Ubiquitin carboxyl-terminal hydrolase isozyme L1 (Uchl1) in Rattus norvegicus [Q00981]

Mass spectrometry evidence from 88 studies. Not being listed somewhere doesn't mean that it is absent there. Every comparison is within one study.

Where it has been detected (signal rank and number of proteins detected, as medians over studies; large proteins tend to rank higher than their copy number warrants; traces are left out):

• cultured neuronal cells	no. 4 of 6300 (1 study)
• PC12 cells	no. 26 of 3600 (3 studies, 19 to 70)
• nucleus accumbens	no. 46 of 5900 (2 studies, 31 to 60)
• trigeminal ganglion	no. 42 of 4800 (1 study)
• cerebral cortex	no. 39 of 3900 (1 study)
• cortical neurons	no. 36 of 3300 (2 studies, 33 to 40)
• spinal cord	no. 48 of 5500 (4 studies, 24 to 63)
• lateral septum	no. 44 of 3800 (1 study)
• INS-1 cells	no. 51 of 5000 (1 study)
• medial prefrontal cortex	no. 58 of 4500 (1 study)
• brain	no. 51 of 3200 (9 studies, middle half 37 to 62)
• hippocampus	no. 58 of 4000 (11 studies, middle half 34 to 150)
• neocortex	no. 55 of 3300 (1 study)
• INS-1E cells	no. 110 of 6300 (2 studies, 86 to 130)
• INS-1 832/13 cells	no. 78 of 3200 (1 study)
• spinal dorsal horn	no. 64 of 1700 (1 study)
• medial amygdala	no. 110 of 4500 (1 study)
• cerebellar white matter	no. 120 of 4900 (1 study)
• ependymal cells	no. 62 of 1100 (1 study)
• visual cortex	no. 89 of 1900 (1 study)
• ovary	no. 100 of 2400 (1 study)
• retina	no. 50 of 520 (2 studies, 44 to 57)
• cochlea	no. 110 of 2000 (1 study)
• neurointermediate lobe of pituitary	no. 230 of 7400 (2 studies, 130 to 330)
• spermatids	no. 180 of 4200 (1 study)
• spermatocytes	no. 220 of 4300 (1 study)
• testis	no. 190 of 3000 (4 studies, 150 to 230)
• frontal cortex	no. 280 of 5800 (2 studies, 100 to 450)
• Sertoli cells	no. 270 of 4400 (1 study)
• cardiac fibroblasts	no. 280 of 2800 (1 study)
• thymus	no. 380 of 3800 (1 study)
• cerebellum molecular layer	no. 500 of 5100 (1 study)
• C6 cells	no. 290 of 1100 (2 studies, 220 to 370)
• cardiomyocytes	no. 740 of 3500 (4 studies, 470 to 990)
• heart primordium	no. 1100 of 7200 (1 study)
• primitive heart tube	no. 1100 of 7100 (1 study)
• prostate	no. 880 of 3900 (1 study)
• astrocytes	no. 1000 of 3700 (1 study)
• oligodendrocyte precursor cells	no. 1100 of 3400 (1 study)
• colon	no. 880 of 1800 (1 study)
• atrial cardiomyocytes	no. 1400 of 4400 (1 study)
• bone marrow mesenchymal stromal cells	no. 1900 of 7300 (1 study)
• right atrium	no. 2100 of 5700 (1 study)
• left atrium	no. 2200 of 5600 (1 study)
• RCS cells	no. 1800 of 3400 (1 study)
• heart	no. 2100 of 4500 (6 studies, 1700 to 4000)
• right ventricle	no. 2900 of 5300 (1 study)
• left ventricle	no. 3100 of 5400 (1 study)
• submandibular gland	no. 3200 of 4700 (1 study)
• glomerulus	no. 3900 of 6200 (1 study)
• kidney	no. 4500 of 7600 (2 studies, 4400 to 4700)

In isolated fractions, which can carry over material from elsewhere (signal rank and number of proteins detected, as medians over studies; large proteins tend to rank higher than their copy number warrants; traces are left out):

• INS-1E cells, cytoplasm	no. 36 of 6800 (1 study)
• cultured neuronal cells, culture medium	no. 37 of 2900 (1 study)
• PC12 cells, culture medium	no. 46 of 1600 (2 studies, 22 to 69)
• prefrontal cortex, cytosol	no. 52 of 1200 (2 studies, 51 to 52)
• hippocampus, synaptoneurosomes	no. 110 of 3800 (1 study)
• prefrontal cortex, synaptosol	no. 56 of 850 (1 study)
• striatum, membranes	no. 120 of 2400 (1 study)
• prefrontal cortex, non-synaptic mitochondria	no. 74 of 960 (1 study)
• cultured neurons, membranes	no. 160 of 2300 (1 study)
• prefrontal cortex, synaptosomes	no. 220 of 1800 (1 study)
• C6 cells, culture medium	no. 170 of 630 (1 study)
• frontal cortex, synaptosomes	no. 690 of 6700 (1 study)
• hippocampus, synaptosomes	no. 520 of 2100 (1 study)
• INS-1E cells, nucleus	no. 2600 of 9300 (1 study)

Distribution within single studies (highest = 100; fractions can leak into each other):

• brain 100, testis 23, skeletal muscle 1, heart 1, down to kidney 1
• testis 100
• fractions of INS-1E cells: cytoplasm 100, whole 25, nucleus 1, membranes 1

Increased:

• angiotumoroids of primary rat breast tumor cells co-cultured with adipose-derived microvascular fragments in low-attachment culture vs spheroids of primary rat breast tumor cells grown in low-attachment culture | angiotumoroid (tumor cells plus microvascular fragments) vs tumor cell spheroid | 1.8-fold (n=4)

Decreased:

• right cerebral cortex of adult rats | MCAO with 7 days reperfusion vs sham | 1.8-fold (n=4)
• primary oligodendrocyte precursor cells from neonatal rat cortex, differentiated in culture | 6 days of differentiation vs undifferentiated | 1.9-fold (n=2)

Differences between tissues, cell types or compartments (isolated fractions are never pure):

• Rattus norvegicus brain | synaptic vesicle fraction vs synaptosome fraction | 21-fold lower (n=3)
• Rattus norvegicus | brain vs liver | quantified only in brain (n=3)
• Rattus norvegicus | C6 glioma cells vs astrocytes | 2.1-fold higher (n=11)
• Rattus norvegicus | cardiac fibroblasts vs cardiomyocytes | 2.8-fold higher (n=3)
• femoral bone tissue of rats | defect callus with scaffold vs contralateral bone, non-diabetic rats, 21 days | 2.4-fold higher (n=4)
• femoral bone tissue of rats | defect callus with scaffold vs contralateral bone, diabetic rats, 21 days | 1.7-fold higher (n=4)
• Rattus norvegicus INS-1E cells | cytoplasm vs total lysate | 3.2-fold higher (n=3)
• Rattus norvegicus INS-1E cells | membrane fraction vs total lysate | 53-fold lower (n=3)
• Rattus norvegicus INS-1E cells | nucleus vs total lysate | 31-fold lower (n=3)
• heart tissue of rats | left atrium vs left ventricle | 2.4-fold higher (n=3)
• Rattus norvegicus | liver vs brain | quantified only in brain (n=8, technical repeats)
• Rattus norvegicus | testis vs kidney | quantified only in testis (n=4)